**RPP8, Disease resistance protein RPP8 in Arabidopsis thaliana**

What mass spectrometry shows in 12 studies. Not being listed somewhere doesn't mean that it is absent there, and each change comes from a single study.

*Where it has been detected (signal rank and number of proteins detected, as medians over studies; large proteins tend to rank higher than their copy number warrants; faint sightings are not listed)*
shoot: #2400 of 5200 (4 studies, 2000 to 2700)
whole plant: #2800 of 5600 (4 studies, 990 to 6000)

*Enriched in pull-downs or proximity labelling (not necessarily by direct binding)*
GFP-trap pull-downs from rosette leaves of Arabidopsis thaliana 6 h after Pf0-1 avrRps4 infiltration; YFP-PAD4 pull-down vs YFP alone: 5.1x (n=4)
GFP-trap pull-downs from rosette leaves of Arabidopsis thaliana 6 h after Pf0-1 avrRps4 infiltration; SAG101-YFP pull-down vs YFP alone: 2.5x (n=4)
anti-GFP pull-downs from leaves of adult Arabidopsis thaliana plants inoculated with Pseudomonas syringae pv. tomato DC3000 hrcC-; YFP-RH3 pull-down vs untransformed control, Pst DC3000 hrcC- inoculated: quantified only in RH3 hrcC- (n=3)
anti-GFP pull-downs from leaves of adult Arabidopsis thaliana plants inoculated with Pseudomonas syringae pv. tomato DC3000 (HopZ1a); YFP-RH3 pull-down vs untransformed control, Pst DC3000 (HopZ1a) inoculated: quantified only in RH3 HopZ1a (n=3)
anti-GFP pull-downs from three-week-old Arabidopsis thaliana plants; SWP73A-YFP pull-down vs YFP-only control: 3.3x (n=6)
anti-GFP pull-downs from three-week-old Arabidopsis thaliana plants; SWP73B-YFP pull-down vs YFP-only control: 3.7x (n=6)
click-enriched newly synthesized proteins from Arabidopsis thaliana seedlings; AHA-labelled click enrichment vs no-AHA control: 2.5x (n=4)